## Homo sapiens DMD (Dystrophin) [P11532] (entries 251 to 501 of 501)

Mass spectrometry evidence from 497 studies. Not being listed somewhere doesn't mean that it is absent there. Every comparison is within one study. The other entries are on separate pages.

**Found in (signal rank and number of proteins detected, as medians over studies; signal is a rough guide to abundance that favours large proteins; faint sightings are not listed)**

- SKOV3-IP1 cells | no. 4100 of 6300 (1 study)
- N/TERT-1 keratinocytes | no. 4300 of 6900 (1 study)
- iPSC-derived myoblasts | no. 3900 of 5700 (1 study)
- HAP1 cells | no. 4400 of 7400 (6 studies, 600 to 5700)
- Mono-Mac-6 cells | no. 4000 of 6000 (1 study)
- KM12SM cells | no. 4200 of 6700 (1 study)
- renal proximal tubular epithelial cells (Homo sapiens with BK polyomavirus) | no. 4500 of 7500 (1 study)
- mesangial cells | no. 4300 of 6800 (1 study)
- MAST109 cells | no. 4900 of 8700 (1 study)
- renal proximal tubular epithelial cells | no. 4500 of 7500 (1 study)
- 1BR3-hTERT cells | no. 4500 of 7400 (1 study)
- placenta barrier model | no. 4500 of 7200 (1 study)
- LS174T cells | no. 4100 of 6000 (1 study)
- T-REx-293 cells | no. 5000 of 8900 (1 study)
- foreskin fibroblasts | no. 5100 of 9000 (1 study)
- mesenchymal stem cells | no. 4500 of 7200 (2 studies)
- kidney cortex | no. 4200 of 6200 (1 study)
- HMC3 cells | no. 4900 of 8200 (1 study)
- medulloblastoma tumor | no. 5000 of 8300 (1 study)
- medulloblastoma | no. 4900 of 7700 (2 studies, 4700 to 5000)
- SH-SY5Y cells | no. 5200 of 8700 (7 studies, 610 to 5900)
- induced pluripotent stem cells | no. 4900 of 7700 (5 studies, 4000 to 5300)
- cholangiocytes | no. 4900 of 7500 (1 study)
- KBM-7 cells | no. 5000 of 7500 (1 study)
- HEK293 Flp-In cells | no. 5300 of 8400 (1 study)
- prostate cancer organoids | no. 4900 of 7100 (1 study)
- A-498 cells | no. 5000 of 7400 (1 study)
- urothelial cells (Homo sapiens with BK polyomavirus) | no. 5000 of 7500 (1 study)
- urothelial cells | no. 5100 of 7500 (1 study)
- BT-549 cells | no. 5100 of 7500 (1 study)
- SW480 cells | no. 5300 of 7900 (1 study)
- SK-MEL-28 cells | no. 6300 of 11000 (1 study)
- KCNR cells | no. 5700 of 8700 (1 study)
- SEM cells | no. 5500 of 8100 (1 study)
- trophectoderm-like cells | no. 5900 of 8600 (1 study)
- LS180 cells | no. 7100 of 11000 (1 study)

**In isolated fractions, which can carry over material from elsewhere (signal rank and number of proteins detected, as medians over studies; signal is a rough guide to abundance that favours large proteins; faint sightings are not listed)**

- MDA-MB-231 cells, mitochondria | no. 140 of 2100 (1 study)
- MCF-12F cells, mitochondria | no. 160 of 2100 (1 study)
- T47D cells, mitochondria | no. 160 of 2100 (1 study)
- aorta, heparin cation exchange peak | no. 180 of 1900 (1 study)
- cerebral cortex, microvessels | no. 410 of 6100 (1 study)
- OVCAR-8 cells, cell surface | no. 200 of 1300 (1 study)
- retina, lysis buffer extract | no. 400 of 4400 (1 study)
- aorta, whole extract | no. 270 of 2000 (1 study)
- MRC-5 cells, membranes | no. 190 of 870 (1 study)
- skeletal muscle, mitochondria-enriched fraction | no. 220 of 1100 (1 study)
- aorta, anion exchange late peak | no. 320 of 1200 (1 study)
- induced pluripotent stem cells, culture medium | no. 430 of 1600 (1 study)
- HEK293T cells, lysosomes | no. 580 of 2700 (1 study)
- HEK293T cells, extracellular vesicles | no. 720 of 4200 (1 study)
- retinal pigment epithelium, mitochondria-enriched fraction | no. 720 of 4100 (1 study)
- HEK293T cells, REEP5-positive ER membrane vesicles | no. 690 of 3700 (1 study)
- iPSC-derived astrocytes, extracellular vesicles | no. 730 of 3600 (1 study)
- retina, RIPA buffer extract | no. 840 of 4600 (1 study)
- MDA-MB-231 cells, extracellular vesicles | no. 600 of 2000 (1 study)
- HIPEC cells, extracellular vesicles | no. 640 of 2200 (1 study)
- breast adipose tissue, extracellular vesicles | no. 660 of 2300 (1 study)
- iPSC-derived cardiac fibroblast matrix, decellularized extracellular matrix | no. 1200 of 5700 (1 study)
- iPSC-derived astrocytes, extracellular vesicles (Homo sapiens with JC polyomavirus) | no. 930 of 3600 (1 study)
- hippocampus, lysis buffer extract | no. 1100 of 4300 (1 study)
- plasma cells, cell surface | no. 1000 of 3500 (1 study)
- angular gyrus, sarkosyl-insoluble fraction | no. 1700 of 7500 (1 study)

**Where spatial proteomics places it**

- mitochondrial membrane (UniProt gives cell membrane and sarcolemma) | U251 cells
- plasma membrane | HEK293 cells
- cytosol | iNeurons

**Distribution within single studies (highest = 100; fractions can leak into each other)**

- bone cancer cell lines 100, liver cancer cell lines 98, soft tissue cancer cell lines 97, central nervous system cancer cell lines 90, down to large intestine cancer cell lines 40
- BT-549 cells 100, HCC1954 cells 94, SK-BR-3 cells 92, HCC1187 cells 75, down to MCF7 cells 45
- MDA-MB-157 cells 100, BT-20 cells 63, T47D cells 57, SUM149PT cells 55, down to CAL-51 cells 31
- MDA-MB-468 cells 100, BT-549 cells 99, HCC2157 cells 94, HCC1599 cells 90, down to MDA-MB-453 cells 38
- hepatocytes 100, hepatic stellate cells 24, Kupffer cells 5
- embryoid bodies 100, induced pluripotent stem cells 41, foreskin fibroblasts 19
- embryoid bodies 100, embryonic stem cells 57, foreskin fibroblasts 55
- Kasumi-2 cells 100, MN-60 cells 50, PEER cells 49, NALL-1 cells 48, down to P12-ICHIKAWA cells 30
- adipocytes 100, white adipose tissue 76, stromal vascular fraction 25
- RPE1 cells 100, HEK293T cells 64, U2OS cells 30, HCT116 cells 14
- A2780 cells 100, CaOV3 cells 40, JHOC-5 cells 38
- fractions of neural stem cells: cytosol 100, whole 89, nucleus 49
- fractions of HEK293T cells: REEP5-positive ER membrane vesicles 100, microsomes 9, whole 6
- fractions of aorta: heparin cation exchange peak 100, anion exchange late peak 82, whole extract 45

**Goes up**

- DZNep vs vehicle, mock-infected [human A549-ACE2 cells]: 2x (n=4)
- DZNep vs vehicle, SARS-CoV infected [human A549-ACE2 cells]: 1.6x (n=4)
- doxycycline-induced EWSR1-FLI1 knockdown vs untreated [human A673 Ewing sarcoma cells with doxycycline-inducible EWSR1-FLI1 shRNA]: 1.7x (n=3)
- cortical organoids (IDMA medium) vs undifferentiated iPSCs [10-week cortical organoids differentiated from human induced pluripotent stem cells vs human induced pluripotent stem cells (UCLiOO017-A-1 line)]: 5.6x (n=3)
- 14 days of differentiation (PBS) vs undifferentiated [human neural stem cells differentiated in culture for 14 days vs human neural stem cells in culture]: 1.7x (n=3)
- embryoid bodies vs iPSCs [embryoid bodies differentiated from human hi12 iPSCs vs human hi12 induced pluripotent stem cells]: 2.3x (n=3)
- embryoid body differentiation vs undifferentiated stem cells [embryoid bodies differentiated from human H9 embryonic stem cells vs human H9 embryonic stem cells]: 1.7x (n=3)
- embryoid body differentiation vs undifferentiated stem cells [embryoid bodies differentiated from human HS980 embryonic stem cells vs human HS980 embryonic stem cells]: 1.3x (n=3)
- polychromatophilic stage vs late basophilic stage [FACS-sorted erythroid cells from in vitro differentiation of human CD34+ hematopoietic stem and progenitor cells]: 1.8x (n=4)
- 5 µM FRB44 vs untreated [patient-derived GNS166 glioma stem cells cultured as adherent neural stem cell cultures]: 1.7x (n=4)
- 5 µM FRB56 vs untreated [patient-derived GNS166 glioma stem cells cultured as adherent neural stem cell cultures]: 1.7x (n=4)
- TGFB1 (10 ng/mL, 48 h) vs untreated [human HCCLM3 hepatocellular carcinoma cells]: 2.8x (n=3)
- AIFM1 knockout vs wild type [AIFM1 complex size-exclusion fractions (100-200 kDa) of lysates from human HEK293T cells]: quantified only in AIFM1 KO (n=4)
- HCMV infection (72 h) vs mock, in wild-type cells [human HFF-1 foreskin fibroblasts]: 1.7x (n=4)
- CD44 siRNA knockdown vs control [human Hs578T breast cancer cells]: 1.4x (n=3)
- induced hepatocytes vs iPSCs, both control [induced hepatocytes differentiated from human iPSCs in culture vs human induced pluripotent stem cells]: 5.1x (n=5)
- Ngn2-induced neurons (18 days) vs hiPSCs [human hiPSC-derived Ngn2-induced neurons vs human hiPSCs]: 3.7x (n=2)
- pro-fibrotic conditions (no bFGF, higher seeding density) vs control (bFGF) [decellularized extracellular matrix deposited by iPSC-derived cardiac fibroblasts]: 2.1x (n=3)
- day 60 vs day 5 of maturation, wild type [human iPSC-derived cardiomyocytes]: 16x (n=3)
- day 17 of differentiation vs day 0 [human induced pluripotent stem cells differentiated into keratinocytes in culture]: 1.9x (n=5)
- passage 0 vs day 17 of differentiation [human induced pluripotent stem cells differentiated into keratinocytes in culture]: 1.7x (n=5)
- day 7 of neuronal differentiation vs undifferentiated iPSCs [human KOLF2.1J iPSCs differentiated into neurons in culture]: 5.7x (n=5)
- day 10 of neuronal differentiation vs undifferentiated iPSCs [human KOLF2.1J iPSCs differentiated into neurons in culture]: 3.9x (n=5)
- day 14 of neuronal differentiation vs undifferentiated iPSCs [human KOLF2.1J iPSCs differentiated into neurons in culture]: 4.4x (n=5)
- day 21 of neuronal differentiation vs undifferentiated iPSCs [human KOLF2.1J iPSCs differentiated into neurons in culture]: 1.9x (n=5)
- day 28 of neuronal differentiation vs undifferentiated iPSCs [human KOLF2.1J iPSCs differentiated into neurons in culture]: 2.9x (n=5)
- day 4 of differentiation vs day 0 iPSCs [human Ff-I01 iPSCs differentiated into hepatocyte-like cells in 2D culture]: 1.5x (n=2)
- day 7 of differentiation vs day 0 iPSCs [human Ff-I01 iPSCs differentiated into hepatocyte-like cells in 2D culture]: 1.7x (n=3)
- day 9 of differentiation vs day 0 iPSCs [human Ff-I01 iPSCs differentiated into hepatocyte-like cells in 2D culture]: 1.9x (n=3)
- day 11 of differentiation vs day 0 iPSCs [human Ff-I01 iPSCs differentiated into hepatocyte-like cells in 2D culture]: 3.3x (n=3); this study has 3 more such comparisons
- PMA vs untreated, in SNORD98-inactivated cells [human K562 cells with SNORD98 gene inactivated]: 1.6x (n=4)
- 50 µM forskolin (24 h) vs ethanol solvent control [human KGN granulosa tumor cells]: 1.6x (n=3)
- differentiation day 2 (48 h) vs proliferating myoblasts (day -1) [immortalized human KM155C25 skeletal muscle satellite cells]: 1.7x (n=3)
- differentiation day 3 (72 h) vs proliferating myoblasts (day -1) [immortalized human KM155C25 skeletal muscle satellite cells]: 3x (n=3)
- differentiation day 4 (96 h) vs proliferating myoblasts (day -1) [immortalized human KM155C25 skeletal muscle satellite cells]: 4.6x (n=3)
- TGFb vs serum-free medium alone [human LX2 hepatic stellate cells]: 2.2x (n=3)
- TGF-β1 vs untreated [human LX-2 hepatic stellate cell line lysates]: 2.2x (n=6)
- day 10 vs day 1 of differentiation, without IGF1 [primary human myotubes differentiated in culture from skeletal muscle myoblasts in serum-free medium]: 2.7x (n=4)
- day 10 vs day 1 of differentiation, with IGF1 [primary human myotubes differentiated in culture from skeletal muscle myoblasts in serum-free medium]: 3.4x (n=4)
- EZH2 inhibitor vs DMSO [human OCI-Ly18 diffuse large B cell lymphoma cells]: 7.5x (n=4)
- DOT1L inhibitor plus EZH2 inhibitor vs DMSO [human OCI-Ly18 diffuse large B cell lymphoma cells]: 2.5x (n=4)
- EZH2 inhibitor vs DMSO [human OCI-Ly8 diffuse large B cell lymphoma cells]: 1.6x (n=4)
- day 59 duct-like organoids vs day 13 pancreatic progenitors [pancreatic cells differentiated in vitro from human embryonic stem cell line HUES8]: 1.8x (n=3)
- PC3 prostate cancer cells vs benign RWPE-1 cells, both in MEM [human PC3 prostate cancer cells vs human RWPE-1 benign prostate epithelial cells]: 1.6x (n=3)
- palbociclib alone (enlarged) vs palbociclib plus Torin1 for 6 days [human RPE1 cells arrested in G1 with palbociclib]: 1.4x (n=3)
- differentiation for 10 days vs undifferentiated, wild type [human SH-SY5Y neuroblastoma cells]: 1.9x (n=3)
- 500 nM decitabine vs untreated [human SKOV3-IP1 ovarian cancer cells]: 1.6x (n=3)
- semantic dementia vs non-demented controls [laser-microdissected grey matter of temporal cortex from human post-mortem brain]: 1.6x (n=22)
- temozolomide for 13 days vs untreated [human U251 glioblastoma cells under continuous temozolomide treatment]: 1.7x (n=5)
- aging vs control [human WI-38 fibroblast cells]: 2.4x

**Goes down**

- 22Rv1 prostate cancer cells vs benign RWPE-1 cells, both in MEM [human 22Rv1 prostate cancer cells vs human RWPE-1 benign prostate epithelial cells]: quantified only in RWPE-1 MEM (n=3)
- adrenocortical tumour vs normal adrenal tissue [adrenal gland tissue from children]: 2.6x (n=32)
- EBV infection (4 days) vs uninfected [primary B cells isolated from human peripheral blood and cultured]: 1.4x (n=3)
- 24 h after induction vs uninduced, both DMSO vehicle [chromatin fraction of human BLaER1 cells]: 2.2x (n=3)
- c9+FTLD-TDP vs healthy control [brain tissue from human donors]: 2x (n=10)
- triple-negative breast tumor vs matched adjacent non-tumor tissue [surgically resected breast tissue from patients with triple-negative breast cancer]: 5.9x (n=9)
- 48 h after BCR stimulation vs before stimulation [primary chronic lymphocytic leukemia B cells from peripheral blood of patients, cultured ex vivo]: 2.4x (n=6)
- 96 h after BCR stimulation vs before stimulation [primary chronic lymphocytic leukemia B cells from peripheral blood of patients, cultured ex vivo]: 2.8x (n=6)
- colon tumour vs non-tumour mucosa [extracellular vesicles isolated from the interstitium of human colon tissue]: 2x (n=10)
- primary colorectal cancer tumour vs normal colon tissue [formalin-fixed paraffin-embedded tissue from colorectal cancer patients]: 1.9x (n=16)
- primary colorectal carcinoma vs normal adjacent mucosa [colon tissue of patients with metastatic colorectal cancer]: 4.4x (n=4)
- colorectal cancer tumor vs adjacent normal tissue [colon tissue from colorectal cancer patients]: 8.6x (n=45)
- differentiated cells vs stem cells [differentiated epithelial cells of human colon organoids grown in vitro vs stem cells of human colon organoids grown in vitro]: 2x (n=3)
- neoplastic parenchyma vs histologically healthy acinar parenchyma [microdissected parenchymal regions of pancreas from pancreatic ductal adenocarcinoma patients]: 3x (n=9)
- KRAS G13D vs wild-type KRAS expression [human HEK293 Flp-In T-REx cells with tetracycline-induced KRAS-APEX2 fusion]: 1.6x (n=3)
- COX6B1 knockout vs wild type [human HEK293 cells]: 1.5x (n=3)
- ATP5F1B knockout vs wild type [human HEK293 cells]: 2x (n=3)
- hypoxia (1% O2, 1 week) vs normoxia (21% O2) [human HEK293 wild-type cells]: 1.8x (n=3)
- chronic heat stress 39 °C for 4 days vs 37 °C, Hsp90α knockout [human HEK293T cells]: 1.6x (n=3)
- cysteine-free medium vs complete medium (24 h) [human HEK293T cells]: 1.5x (n=4)
- MLN4924 vs DMSO in complete medium [human HEK293T cells]: 2x (n=4)
- MG132 vs DMSO in cysteine-free medium [human HEK293T cells]: 1.7x (n=4)
- MLN4924 vs DMSO in cysteine-free medium [human HEK293T cells]: 3.2x (n=4)
- day 4 vs day 0 of neuronal differentiation [H9 human embryonic stem cells differentiating into induced neurons by NGN2 induction]: 1.4x (n=2)
- day 6 vs day 0 of neuronal differentiation [H9 human embryonic stem cells differentiating into induced neurons by NGN2 induction]: 2.4x (n=2)
- day 8 vs day 0 of neuronal differentiation [H9 human embryonic stem cells differentiating into induced neurons by NGN2 induction]: 3.3x (n=2)
- day 10 vs day 0 of neuronal differentiation [H9 human embryonic stem cells differentiating into induced neurons by NGN2 induction]: 4x (n=2)
- day 12 vs day 0 of neuronal differentiation [H9 human embryonic stem cells differentiating into induced neurons by NGN2 induction]: 5.5x (n=2)
- day 7 of neuronal induction vs undifferentiated iPSCs [human iPSC-derived cells carrying doxycycline-inducible NGN2, cultured feeder-free]: 1.6x (n=3)
- iPSC 201B7 vs parental dermal fibroblasts [human induced pluripotent stem cells 201B7 vs human dermal fibroblasts HDF1388 in culture]: 2.7x (n=3)
- aneurysm tissue without thrombus vs control aorta [infrarenal abdominal aorta tissue from human adults]: 3.3x (n=5)
- lesional psoriasis skin vs healthy control skin [laser-microdissected inner epidermis (excluding stratum corneum) of human skin biopsies]: 1.9x (n=8)
- JC polyomavirus infection (day 21) vs mock infection [small extracellular vesicles from the supernatant of human iPSC-derived astrocytes]: 1.7x (n=4)
- JC polyomavirus infection (day 28) vs mock infection [small extracellular vesicles from the supernatant of human iPSC-derived astrocytes]: 2x (n=4)
- TNFα and IL-1β stimulation (14 days) vs unstimulated [small extracellular vesicles from the supernatant of human iPSC-derived astrocytes]: 1.8x (n=5)
- HTT antisense oligonucleotide vs non-targeting control antisense oligonucleotide [human iPSC-derived cortical neurons]: 5.4x (n=5)
- apical-out suspension culture vs Matrigel culture, both in differentiation medium for 6 days [human jejunal enteroids derived from adult stem cells]: 3.8x (n=4)
- ATP6V1E1 knockdown vs non-targeting control [lysosomes isolated by Lyso-IP from human K562 CRISPRi cells (total lysosomal extract)]: 1.9x (n=3)
- PUM2 siRNA vs non-targeting siRNA [human KGN granulosa tumor cells]: 1.7x (n=3)
- hepatocellular carcinoma tumor vs adjacent non-tumor tissue [liver tissue from patients with hepatocellular carcinoma]: 1.9x (n=124)
- hepatocellular carcinoma tumor vs matched adjacent non-tumor tissue [liver tissue of hepatocellular carcinoma patients]: 3.7x (n=8)
- liver metastasis vs normal adjacent colon mucosa [liver tissue of patients with metastatic colorectal cancer vs colon tissue of patients with metastatic colorectal cancer]: 6.3x (n=4)
- lymphocyte-rich hepatocellular carcinoma vs adjacent normal tissue [formalin-fixed paraffin-embedded liver tissue from patients with hepatocellular carcinoma]: 2.2x (n=13)
- LNCaP prostate cancer cells vs benign RWPE-1 cells, both in MEM [human LNCaP prostate cancer cells vs human RWPE-1 benign prostate epithelial cells]: quantified only in RWPE-1 MEM (n=3)
- large cell neuroendocrine carcinoma vs adenocarcinoma [early-stage non-small cell lung cancer tumours]: 1.5x (n=10)
- STARD7 shRNA knockdown vs control shRNA [human MCF7 breast cancer cells]: 2.3x (n=3)
- long-term estrogen-deprived (LTED) cells in their own estrogen-free medium vs parental cells in normal medium [human MCF7 breast cancer cells]: 4.6x (n=3)
- tamoxifen-resistant (TAMR) cells with 4-hydroxytamoxifen vs parental cells in normal medium [human MCF7 breast cancer cells]: 1.8x (n=3)
- long-term estrogen deprivation vs parental regular medium [human MCF7 breast cancer cells]: 8.2x (n=3)
- M1 polarization (LPS + IFN-gamma) vs M2 polarization (IL-4 + IL-13) [in vitro polarized macrophages derived from blood monocytes of healthy donors]: 6.9x (n=3)
- doxycycline-induced CDS2 knockout vs DMSO vehicle [human OMM2.5 uveal melanoma cells expressing Cas9 with a doxycycline-inducible CDS2 sgRNA]: 1.4x (n=3)
- acinar cell carcinoma vs normal [formalin-fixed paraffin-embedded pancreas tissue from people]: 3.5x (n=9)
- pancreatoblastoma vs normal [formalin-fixed paraffin-embedded pancreas tissue from people]: 6.9x (n=9)
- pancreatic ductal adenocarcinoma vs normal [formalin-fixed paraffin-embedded pancreas tissue from people]: 3.4x (n=9)
- 48 h after enzymatic dissociation vs undissociated monolayer [human induced pluripotent stem cell-derived retinal pigment epithelium monolayers]: 1.3x (n=3)
- CTCF degradation by IAA (24 h) vs untreated [human SEM B-cell acute lymphoblastic leukemia cells carrying an auxin-inducible degron on CTCF]: 1.3x (n=3)
- CTCF degradation by IAA (48 h) vs untreated [human SEM B-cell acute lymphoblastic leukemia cells carrying an auxin-inducible degron on CTCF]: 1.6x (n=3)
- 7 days after wounding vs 1 day after wounding [full-thickness skin biopsies from leg wounds of healthy older adults]: 1.4x (n=14)
- hypoxia vs normoxia, both at pH 6.4 [human SW1222 colorectal cancer cells]: 1.6x (n=3)
- acidic pH 6.4 vs pH 7.4, both in hypoxia [human SW1222 colorectal cancer cells]: 2x (n=3)
- SW620 vs SW480 cells [human SW620 colorectal adenocarcinoma cells vs human SW480 colorectal adenocarcinoma cells]: 1.7x (n=3)

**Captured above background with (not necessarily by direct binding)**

- biotin vs no biotin in MyrPalm-BirA* cells [streptavidin pull-downs from human cells expressing MyrPalm-BirA*]: quantified only in MyrPalm plus biotin (n=4)
- MyrPalm-BirA* with biotin vs non-targeted BirA* [streptavidin pull-downs from human cells expressing MyrPalm-BirA* vs streptavidin pull-downs from human cells expressing BirA*]: quantified only in MyrPalm plus biotin (n=3)
- Kir2.1 wild-type BioID vs transmembrane control BioID [BirA*-FLAG bait BioID streptavidin pull-downs from human Flp-In T-REx 293 cells]: quantified only in Kir2.1 WT (n=3)
- LYN-miniTurbo pull-down vs GFP-miniTurbo, both DMSO [streptavidin pull-downs of miniTurbo proximity labelling in human Flp-In T-REx 293 cells]: 3.2x (n=3)
- StcE E447D pull-down vs unenriched lysate [StcE E447D mucin pull-downs from human SK-BR-3 breast cancer cell lysate vs human SK-BR-3 breast cancer cell lysate]: 13x (n=3)

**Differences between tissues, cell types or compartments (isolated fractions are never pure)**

- primary adipocytes vs stromal vascular fraction [Homo sapiens]: 3.3x higher (n=7)
- anion exchange late peak vs protein extract [guanidine-HCl extracts of thoracic aortic aneurysm tissue from patients]: 1.7x higher (n=3)
- anion exchange early peak vs protein extract [guanidine-HCl extracts of thoracic aortic aneurysm tissue from patients]: 1.8x higher (n=3)
- heparin cation exchange peak vs protein extract [guanidine-HCl extracts of thoracic aortic aneurysm tissue from patients]: 2.1x higher (n=4)
- density fraction 4 (endo-lysosomal-enriched EVs) vs fraction 1 (plasma membrane-enriched EVs) [extracellular vesicles isolated by density gradient from postmortem brain tissue of individuals with Alzheimer's disease]: 8.1x higher (n=8)
- density fraction 8 vs fraction 1 [extracellular vesicles isolated by density gradient from postmortem brain tissue of individuals with Alzheimer's disease]: 7.6x higher (n=5)
- isolated cerebral vessels vs bulk cortical tissue [cortical brain tissue of healthy adult humans]: 3x higher (n=4)
- heavy EVs vs small EVs [conditioned medium of human DiFi colorectal cancer cells grown in a 3D hollow-fiber bioreactor]: 22x lower (n=4)
- non-vesicular fraction vs small EVs [conditioned medium of human DiFi colorectal cancer cells grown in a 3D hollow-fiber bioreactor]: quantified only in Small EVs (n=4)
- microsomes vs cell lysate [human HEK293T cells expressing cleavable epitope-tagged SEC61b]: 1.6x higher (n=3)
- hepatic stellate cells vs hepatocytes [Homo sapiens]: 3.9x lower (n=3)
- liver sinusoidal endothelial cells vs hepatocytes [Homo sapiens]: quantified only in Hepatocytes (n=3)
- nucleus vs whole cell input [human neural stem cells]: 1.8x lower (n=4)
- nucleus vs cytosol [human neural stem cells]: 2.1x lower (n=4)
- ductal organoids vs exocrine tissue [Homo sapiens]: 6.4x lower (n=2)
- islets vs exocrine tissue, non-pregnant [Homo sapiens]: 6.7x lower (n=6)
- skull vs pelvis [Homo sapiens]: 1.7x higher (n=15)
- fibroblast-like synoviocytes vs mesenchymal stromal cells [Homo sapiens]: 2.8x lower (n=5)
- visceral vs subcutaneous adipose tissue [Homo sapiens]: 1.8x lower (n=32)
- whole adipose tissue vs stromal vascular fraction [Homo sapiens]: 3x higher (n=7)

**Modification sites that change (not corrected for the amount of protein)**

- K3214 acetylation (P11532): MS-275 (3 µM, 24 h) vs untreated [human HAP1 cells]: 1.6x higher (n=3)
- K3220 ubiquitylation (GlyGly on lysine) (P11532): atrial fibrillation vs sinus rhythm [left atrial appendage tissue of patients undergoing cardiac valve surgery]: 2x higher (n=3)
- S291 phosphorylation (P11532): activation for 6 h vs unstimulated [human Jurkat T cells]: 1.7x lower (n=3)
- S291 phosphorylation (P11532): SCF (8 min) vs untreated [human skin-derived mast cells cultured from skin]: quantified only in SCF 8 min (n=3)
- S291 phosphorylation (P11532): SCF (8 min) vs untreated [human skin-derived mast cells cultured from foreskin tissue]: quantified only in SCF 8 min (n=3)
- S3490 phosphorylation (P11532): 30 min anti-IgM stimulation vs unstimulated, both with DMSO solvent [human BL-2 Burkitt lymphoma cells]: 2.3x higher (n=2)
- S3490 phosphorylation (P11532): 10% serum (10 min) vs untreated [human DLD-1 cells]: 3.6x higher (n=4)
- S3490 phosphorylation (P11532): SCF (30 min) vs untreated [human skin-derived mast cells cultured from skin]: quantified only in SCF 30 min (n=3)
- S3490 phosphorylation (P11532): SCF (30 min) vs untreated [human skin-derived mast cells cultured from foreskin tissue]: quantified only in SCF 30 min (n=3)
- S3549 phosphorylation (P11532): 10% serum (10 min) vs untreated [human cardiac myocytes (HCM) in culture]: 6.7x lower (n=4)
- S3549 phosphorylation (P11532): 10% serum (10 min) vs untreated [human ML-1 cells]: 1.5x lower (n=4)
- S3552 phosphorylation (P11532): 30 min anti-IgM stimulation vs unstimulated, both with DMSO solvent [human BL-2 Burkitt lymphoma cells]: 1.4x higher (n=2)
- S3552 phosphorylation (P11532): 10% serum (10 min) vs untreated [human cardiac myocytes (HCM) in culture]: 16x higher (n=4)
- S3552 phosphorylation (P11532): 10% serum (10 min) vs untreated [human DLD-1 cells]: 160x higher (n=4)
- S3552 phosphorylation (P11532): 10% serum (10 min) vs untreated [human HaCaT cells]: 11x higher (n=4)
- S3552 phosphorylation (P11532): 10% serum (10 min) vs untreated [human ML-1 cells]: 23x higher (n=4)
- S3552 phosphorylation (P11532): SCF (8 min) vs untreated [human skin-derived mast cells cultured from skin]: quantified only in SCF 8 min (n=3)
- S3552 phosphorylation (P11532): SCF (30 min) vs untreated [human skin-derived mast cells cultured from skin]: quantified only in SCF 30 min (n=3)
- S3552 phosphorylation (P11532): SCF (8 min) vs untreated [human skin-derived mast cells cultured from foreskin tissue]: quantified only in SCF 8 min (n=3)
- S3552 phosphorylation (P11532): SCF (30 min) vs untreated [human skin-derived mast cells cultured from foreskin tissue]: quantified only in SCF 30 min (n=3)
- S3623 phosphorylation (P11532): 30 min anti-IgM stimulation vs unstimulated, both with DMSO solvent [human BL-2 Burkitt lymphoma cells]: 1.4x higher (n=2)
- S3623 phosphorylation (P11532): 10% serum (10 min) vs untreated [human HaCaT cells]: 1.5x higher (n=4)
- S3623 phosphorylation (P11532): 10% serum (10 min) vs untreated [human ML-1 cells]: 2.1x higher (n=4)
- S3623 phosphorylation (P11532): USP7 inhibitor (2 h) vs untreated [human retinal pigment epithelial cells]: 1.3x higher (n=3)
- S3623 phosphorylation (P11532): okadaic acid vs untreated [human retinal pigment epithelial cells]: 1.4x higher (n=3)
- S3623 phosphorylation (P11532): DYRK1B-SFB overexpression (doxycycline, 36 h) vs DYRK1B control line [human RPE1 epithelial cells]: 1.6x higher (n=2)
- S3623 phosphorylation (P11532): DYRK1A(WT)-SFB overexpression vs parental [human RPE-1 retinal pigment epithelial cells]: 1.5x higher (n=4)
- S3623 phosphorylation (P11532): kinase-dead DYRK1A(K188R)-SFB vs wild-type DYRK1A-SFB overexpression [human RPE-1 retinal pigment epithelial cells]: 1.4x lower (n=4)
- S3623 phosphorylation (P11532): 2 µM rosiglitazone vs solvent control [differentiated human SGBS adipocytes at day 12]: 2.9x lower (n=4)
- S3623 phosphorylation (P11532): differentiated adipocytes (solvent) vs preadipocytes [differentiated human SGBS adipocytes at day 12 vs human SGBS preadipocytes]: 2x higher (n=4)
- S3623 phosphorylation (P11532): SCF (30 min) vs untreated [human skin-derived mast cells cultured from skin]: 1.7x higher (n=3)
- S3623 phosphorylation (P11532): SCF (8 min) vs untreated [human skin-derived mast cells cultured from skin]: 2.9x higher (n=3)
- S3623 phosphorylation (P11532): SCF (30 min) vs untreated [human skin-derived mast cells cultured from foreskin tissue]: 1.7x higher (n=3)
- S3624 phosphorylation (P11532): 10% serum (10 min) vs untreated [human DLD-1 cells]: 28x lower (n=4)
- S3624 phosphorylation (P11532): advanced heart failure vs non-failing control [left ventricle myocardium of adult humans]: 4x higher (n=8)
- Y1552 phosphorylation (P11532): 10% serum (10 min) vs untreated [human HepG2 cells]: 17x higher (n=4)